DG 24:1_18:2

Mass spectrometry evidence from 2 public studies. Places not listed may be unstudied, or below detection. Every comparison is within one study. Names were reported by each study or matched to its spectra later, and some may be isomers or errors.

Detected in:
• MIA PaCa-2 cells (Homo sapiens); 1 study
• PANC-1 cells (Homo sapiens); 1 study
• adrenal gland (Mus musculus); 1 study
• brain (Mus musculus); 1 study
• brown adipose tissue (Mus musculus); 1 study
• kidney (Mus musculus); 1 study
• small intestine (Mus musculus); 1 study